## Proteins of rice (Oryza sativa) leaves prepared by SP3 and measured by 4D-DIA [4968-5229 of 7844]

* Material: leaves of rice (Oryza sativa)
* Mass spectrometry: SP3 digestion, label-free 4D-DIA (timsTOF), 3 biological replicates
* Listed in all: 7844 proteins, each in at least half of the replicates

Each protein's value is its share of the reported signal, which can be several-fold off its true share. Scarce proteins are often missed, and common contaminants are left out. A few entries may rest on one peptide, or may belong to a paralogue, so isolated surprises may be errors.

symbol,protein,abundance (ppm),seen_in
OsJ_12935,5'-3' exoribonuclease,23,3/3
Os01g0664200,Os01g0664200 protein,23,3/3
RAC5,Rac-like GTP-binding protein 5,23,3/3
SGS3,Protein SUPPRESSOR OF GENE SILENCING 3 homolog,23,3/3
Os07g0193600,Os07g0193600 protein,23,3/3
OSJNBb0108E17.14,TRUD domain-containing protein,23,3/3
OsJ_23527,BZIP domain-containing protein,23,3/3
Os10g0476700,Os10g0476700 protein,23,3/3
Os05g0494500,Os05g0494500 protein,23,3/3
Os11g0591200,3-ketoacyl-CoA synthase,23,3/3
Os06g0713100,Os06g0713100 protein,23,3/3
OsJ_31647,SHSP domain-containing protein,23,3/3
B1077E10.22,Hydroxyproline-rich glycoprotein family protein-like,23,3/3
Os05g0390500,RNA polymerase II C-terminal domain phosphatase-like,23,3/3
PUB24,U-box domain-containing protein 24,23,3/3
rps1,Ribosomal protein S1,23,3/3
Os08g0138200,Blue copper binding protein,23,3/3
Os08g0260600,Os08g0260600 protein,23,3/3
Os12g0145700,"Pyruvate kinase 2, cytosolic",23,3/3
Os08g0127600,Os08g0127600 protein,23,3/3
Os07g0455100,Os07g0455100 protein,23,3/3
Os10g0406800,Protein HGH1 homolog,23,3/3
Os06g0634600,Os06g0634600 protein,23,3/3
OsJ_00971,D-isomer specific 2-hydroxyacid dehydrogenase NAD-binding domain-containing protein,23,3/3
OsJ_35362,Amidase domain-containing protein,23,3/3
OsJ_06278,Tr-type G domain-containing protein,23,3/3
Os12g0563500,Os12g0563500 protein,23,3/3
Os04g0501700,Gamma-tubulin complex component,23,3/3
Os05g0171300,Adenylate translocator (Brittle-1) protein,23,3/3
OsJ_35657,Sec39 domain-containing protein,23,3/3
TPK1,Thiamine pyrophosphokinase 1,23,3/3
Os06g0696600,Xyloglucan endotransglucosylase/hydrolase,23,3/3
Os09g0537700,Drought-induced S-like ribonuclease,23,3/3
A0A7D0I153,Uncharacterized protein,23,3/3
Os02g0626600,Phenylalanine ammonia-lyase,23,3/3
LOC_Os03g44500,Serine/threonine-protein phosphatase,23,3/3
rps13,Ribosomal protein S13,23,3/3
P0452F04.36,DUF6817 domain-containing protein,23,3/3
Os06g0489500,tRNA(adenine(34)) deaminase,23,3/3
OsJ_26713,t-SNARE coiled-coil homology domain-containing protein,23,3/3
Os05g0516800,GTP-binding protein RIC2,23,3/3
Os12g0456200,Os12g0456200 protein,23,3/3
Os05g0439400,U-box domain-containing protein,23,3/3
Os08g0246300,Os08g0246300 protein,23,3/3
P0039H02.109,Neurofilament triplet M protein-like protein,23,3/3
OsJ_16459,Uncharacterized protein,23,3/3
Os04g0223000,Os04g0223000 protein,23,3/3
Os02g0288200,Neurofilament triplet M protein,23,3/3
Os03g0308100,ATP-dependent Clp protease proteolytic subunit,23,3/3
P0020E09.2,Multidrug resistance protein 1 homolog,23,3/3
Os01g0917400,Zinc finger CCCH domain-containing protein 12,23,3/3
Os04g0379900,"Stearoyl-[acyl-carrier-protein] 9-desaturase 5, chloroplastic",23,3/3
OsJ_06127,Clu domain-containing protein,23,3/3
OsJ_31672,Uncharacterized protein,23,3/3
Os07g0274800,Serine/threonine protein phosphatase 2A regulatory subunit,23,3/3
Os05g0122600,Os05g0122600 protein,23,3/3
OsJ_24387,RNA helicase,23,3/3
OJ1003_C06.132,ATP synthase mitochondrial F1 complex assembly factor2,23,3/3
rup1,Root uracil permease 1,23,3/3
Os06g0114500,Os06g0114500 protein,23,3/3
OsJ_15368,Trafficking protein particle complex subunit 2,23,3/3
GSTF1,Probable glutathione S-transferase GSTF1,23,3/3
Os09g0533400,"Lon protease homolog 2, peroxisomal",23,3/3
Os12g0163500,Os12g0163500 protein,23,3/3
Os02g0670900,Os02g0670900 protein,23,3/3
Os02g0722500,Os02g0722500 protein,23,3/3
Os04g0314100,Os04g0314100 protein,23,3/3
P0681F05.134,Os07g0531700 protein,23,3/3
OSJNBa0083I11.13,OSJNBa0083I11.13 protein,23,3/3
Os03g0131900,"Probable signal recognition particle 43 kDa protein, chloroplastic",23,3/3
Os08g0109900,Survival of motor neuron-related-splicing factor 30,23,3/3
LOC_Os11g36470,ubiquitinyl hydrolase 1,23,3/3
Os04g0223500,Flavin-containing monooxygenase,23,3/3
Os06g0338200,Amine oxidase,23,3/3
LOC_Os11g24450,"2-oxoglutarate/malate translocator (Clone OMT103), mitochondrial membrane-proso millet",23,3/3
OsJ_01987,Uncharacterized protein,23,3/3
Os09g0266400,GPI inositol-deacylase,23,3/3
LOC_Os10g42540,"NADH-ubiquinone oxidoreductase, putative, expressed",23,2/3
LOC_Os12g31380,Translation initiation factor eIF2B subunit alpha,23,3/3
Os01g0965900,Os01g0965900 protein,23,3/3
CKX1,Cytokinin dehydrogenase 1,23,3/3
OsJ_31888,Methyltransferase,23,3/3
VLN1,Villin-1,23,3/3
Os07g0694800,Os07g0694800 protein,22,3/3
Os11g0673200,Os11g0673200 protein,22,3/3
Os02g0736500,Nicastrin,22,3/3
OsJ_20522,GBF-interacting protein 1 N-terminal domain-containing protein,22,3/3
Os06g0638900,Os06g0638900 protein,22,3/3
OsJ_06841,DUF7903 domain-containing protein,22,3/3
EXPB7,Expansin-B7,22,3/3
Os03g0407400,Os03g0407400 protein,22,3/3
OsJ_32957,Long-chain-fatty-acid--CoA ligase,22,3/3
OJ1212_D02.8,B-keto acyl reductase,22,3/3
OSJNBb0021G19.14,Leucine-rich receptor-like protein kinase,22,3/3
Os11g0216400,Os11g0216400 protein,22,3/3
OSJNBa0032G11.17,GDSL-like lipase/acylhydrolase,22,3/3
Os08g0139100,DAG protein,22,3/3
OsJ_24746,DAGKc domain-containing protein,22,3/3
Os03g0760200,Os03g0760200 protein,22,3/3
Os01g0812050,Os01g0812050 protein,22,3/3
Os05g0421300,Os05g0421300 protein,22,3/3
Os06g0103800,Os06g0103800 protein,22,3/3
Os05g0456925,Os05g0456925 protein,22,3/3
OJ1734_E02.18-2,MAP kinase kinase kinase,22,3/3
Os05g0474400,PRA1 family protein,22,3/3
Os06g0666600,Glyceraldehyde-3-phosphate dehydrogenase,22,3/3
Os11g0549620,Purple acid phosphatase,22,3/3
Os10g0573100,Os10g0573100 protein,22,3/3
Os11g0216300,Os11g0216300 protein,22,3/3
Os03g0369400,Peroxidase,22,3/3
HOS58,Homeobox protein knotted-1-like 2,22,3/3
Os05g0509700,Os05g0509700 protein,22,3/3
Os03g0110400,Os03g0110400 protein,22,3/3
Os01g0708600,Trafficking protein particle complex subunit,22,3/3
OsJ_28650,non-specific serine/threonine protein kinase,22,3/3
GDCSH,"Glycine cleavage system H protein, mitochondrial",22,3/3
OsJ_10629,Peptidase A1 domain-containing protein,22,3/3
Os03g0294900,E1 ubiquitin-activating enzyme,22,3/3
Os03g0251000,Os03g0251000 protein,22,3/3
SUS3,Sucrose synthase 3,22,3/3
Os11g0441500,Glycosyltransferase,22,3/3
OsJ_05250,Titin-like,22,3/3
Os03g0308500,DEAD-box ATP-dependent RNA helicase 24,22,3/3
OsJ_32585,CS domain-containing protein,22,3/3
P0560B06.4,p0560B06.4 protein,22,3/3
OSJNBb0017I01.15,RNA polymerase II transcription factor B subunit 2,22,3/3
Os09g0569400,Cleavage and polyadenylation specificity factor subunit 2,22,3/3
OsJ_32091,Uncharacterized protein,22,3/3
Os03g0333400,Os03g0333400 protein,22,3/3
Os02g0756800,Os02g0756800 protein,22,3/3
Os05g0581800,Os05g0581800 protein,22,3/3
Os05g0436100,Os05g0436100 protein,22,3/3
Os01g0916800,THO complex subunit 2,22,3/3
PEX11-3,Peroxisomal membrane protein 11-3,22,3/3
Os02g0806900,Long chain base biosynthesis protein 1b,22,3/3
REP2,Asparaginyl endopeptidase Rep2,22,3/3
Os10g0204400,phosphoenolpyruvate carboxykinase (ATP),22,3/3
Os01g0782100,Os01g0782100 protein,22,3/3
Os01g0527400,Os01g0527400 protein,22,3/3
RPA2B,Replication protein A 32 kDa subunit B,22,3/3
Os07g0563700,Elongator complex protein 1,22,3/3
Os08g0492100,Os08g0492100 protein,22,3/3
Os08g0557400,acid phosphatase,22,3/3
Os07g0638600,Os07g0638600 protein,22,3/3
PYL9,Abscisic acid receptor PYL9,22,3/3
Os05g0134800,Peroxidase,22,3/3
Os08g0556200,"7,8-dihydroneopterin aldolase",22,3/3
OsJ_19510,Uncharacterized protein,22,3/3
Os04g0609700,Os04g0609700 protein,22,3/3
OsJ_08290,EF-hand domain-containing protein,22,3/3
Os01g0934000,Os01g0934000 protein,22,3/3
Os02g0746000,Os02g0746000 protein,22,3/3
Os07g0558800,27k vesicle-associated membrane protein-associated protein,22,3/3
OsJ_22354,3-hydroxyisobutyrate dehydrogenase,22,3/3
OsJ_10500,Protein kinase domain-containing protein,22,3/3
OsJ_30189,Peptidase A1 domain-containing protein,22,3/3
OsJ_17760,Profilin,22,3/3
Os01g0168100,Kinase interacting protein 1-like,22,3/3
Os04g0644600,OSJNBa0033G05.17 protein,22,3/3
Os02g0722700,Os02g0722700 protein,22,3/3
OsJ_36227,WRKY domain-containing protein,22,3/3
OsJ_13620,Uncharacterized protein,22,3/3
Os10g0498700,Os10g0498700 protein,22,3/3
Os04g0496400,OSJNBa0067K08.9 protein,22,3/3
OsJ_22182,NAD-dependent epimerase/dehydratase domain-containing protein,22,3/3
P0437H03.127,Mediator of RNA polymerase II transcription subunit 18,22,3/3
SCP26,Serine carboxypeptidase-like 26,22,3/3
Os04g0127300,Os04g0127300 protein,22,3/3
Os09g0497700,Os09g0497700 protein,22,3/3
OsJ_32244,glutathione transferase,22,3/3
Os03g0376600,Os03g0376600 protein,22,3/3
Os02g0666700,Os02g0666700 protein,22,3/3
Os10g0141700,Os10g0141700 protein,22,3/3
Os01g0810200,Os01g0810200 protein,22,3/3
Os03g0192400,NADH dehydrogenase [ubiquinone] 1 alpha subcomplex subunit 13,22,3/3
Os08g0542600,HAD superfamily protein involved in N-acetyl-glucosamine catabolism-like,22,3/3
Os03g0654700,cysteine dioxygenase,22,2/3
Os06g0224400,Mitochondrial transcription termination factor-like,22,3/3
Os05g0386000,Os05g0386000 protein,22,3/3
OsJ_15793,SSD domain-containing protein,22,3/3
Os01g0616900,CTP synthase,22,3/3
AGO2,Protein argonaute 2,22,3/3
Os05g0417100,Os05g0417100 protein,22,3/3
OsJ_19829,Protein transport protein sec16,22,3/3
OJ1793_E11.120,Potyviral helper component protease-interacting protein,22,3/3
XOAT6,Xylan O-acetyltransferase 6,22,3/3
Os08g0535400,S-acyltransferase,22,3/3
OsJ_26314,starch synthase,22,3/3
OJ1123_G08.16,AP complex subunit sigma,22,3/3
RCN11,"Beta-1,2-xylosyltransferase RCN11",22,3/3
Os09g0520700,DEAD-box ATP-dependent RNA helicase 7,22,3/3
Os06g0198500,Os06g0198500 protein,22,3/3
Os02g0320300,Chalcone-flavonone isomerase family protein,22,3/3
Os01g0271200,glutamate--tRNA ligase,22,3/3
Os02g0643500,Os02g0643500 protein,22,3/3
Os07g0657900,Thioredoxin reductase NTRC,22,3/3
Os02g0123400,Os02g0123400 protein,22,3/3
Os01g0715800,Os01g0715800 protein,22,3/3
Os07g0170000,Os07g0170000 protein,22,3/3
OSJNBb0070O09.3,Serine/threonine protein phosphatase 2A regulatory subunit,22,3/3
Os06g0345200,Os06g0345200 protein,22,3/3
UGE-3,UDP-glucose 4-epimerase 3,21,3/3
P58A,DnaJ protein P58IPK homolog A,21,3/3
Os03g0784000,Os03g0784000 protein,21,3/3
Os08g0500300,Probable protein phosphatase 2C 66,21,3/3
OsJ_21959,DNA-directed RNA polymerase,21,3/3
OsJ_25033,Uncharacterized protein,21,3/3
Os03g0101500,Os03g0101500 protein,21,3/3
Os07g0230700,Os07g0230700 protein,21,3/3
Os02g0435000,Translocation protein SEC62,21,3/3
F3H-2,Flavanone 3-dioxygenase 2,21,3/3
Os04g0132300,Os04g0132300 protein,21,3/3
Os08g0528900,Os08g0528900 protein,21,3/3
Os12g0507600,Os12g0507600 protein,21,3/3
Os02g0178400,Protein transport protein Sec61 subunit gamma,21,3/3
Os02g0634600,Os02g0634600 protein,21,3/3
CPK18,Calcium-dependent protein kinase 18,21,3/3
OsJ_27364,3-oxoacyl-[acyl-carrier-protein] synthase,21,3/3
OsJ_25452,UDP-N-acetylglucosamine--dolichyl-phosphate N-acetylglucosaminephosphotransferase,21,3/3
Os04g0629200,OSJNBa0089N06.13 protein,21,3/3
Os06g0185900,Glutathione peroxidase,21,3/3
P0406E03.34-1,Myosin heavy chain-like protein,21,3/3
OJ1012B02.10,Os03g0265100 protein,21,3/3
IRL6,Plant intracellular Ras-group-related LRR protein 6,21,3/3
Os09g0532700,Deoxyribodipyrimidine photolyase family protein-like,21,3/3
CM-LOX2,"Probable lipoxygenase 8, chloroplastic",21,3/3
4CLL5,4-coumarate--CoA ligase-like 5,21,3/3
OsJ_05570,choline-phosphate cytidylyltransferase,21,3/3
Os02g0725600,tRNA (guanine(9)-N(1))-methyltransferase,21,3/3
OsJ_22832,Nucleolar GTP-binding protein 1,21,3/3
Os02g0510100,Os02g0510100 protein,21,3/3
Os07g0456700,"1,4-beta-D xylan xylanohydrolase",21,3/3
OsJ_07253,Glycosyltransferase,21,3/3
Os08g0365900,Os08g0365900 protein,21,3/3
Os04g0492400,OJ990528_30.4 protein,21,3/3
OsJ_19147,TRUD domain-containing protein,21,3/3
HCAR,"7-hydroxymethyl chlorophyll a reductase, chloroplastic",21,3/3
Os07g0608100,Os07g0608100 protein,21,3/3
OsJ_07697,MSP domain-containing protein,21,3/3
OsJ_16457,OSJNBa0071I13.7 protein,21,3/3
OsJ_18826,phosphatidate phosphatase,21,3/3
Os11g0522900,Carboxypeptidase,21,3/3
LOC_Os11g16550,"GUN4, putative",21,3/3
Os03g0802600,Os03g0802600 protein,21,3/3
Os02g0822100,Os02g0822100 protein,21,3/3
OsJ_10753,Cupin type-1 domain-containing protein,21,3/3
Os01g0158000,Importin subunit alpha-2,21,3/3
Os05g0155000,Os05g0155000 protein,21,3/3
OJ1111_H02.19-1,Os08g0483200 protein,21,3/3
OsJ_05623,Ubiquitin carboxyl-terminal hydrolase,21,3/3
OsJ_35744,MI domain-containing protein,21,3/3
Os01g0144000,Os01g0144000 protein,21,3/3
Os09g0529700,Vacuolar protein sorting-associated protein,21,3/3
OsJ_19440,Uncharacterized protein,21,3/3
Os04g0573900,Os04g0573900 protein,21,3/3
Os03g0802300,Os03g0802300 protein,21,3/3
Os01g0273300,Os01g0273300 protein,21,3/3
OsJ_01700,Dirigent protein,21,3/3
Os05g0372200,Os05g0372200 protein,21,3/3
rpl20,Large ribosomal subunit protein bL20c,21,3/3
OSJNBa0015J15.32,Os10g0551600 protein,21,3/3
P0019E03.14-1,Membrane protein-like,21,3/3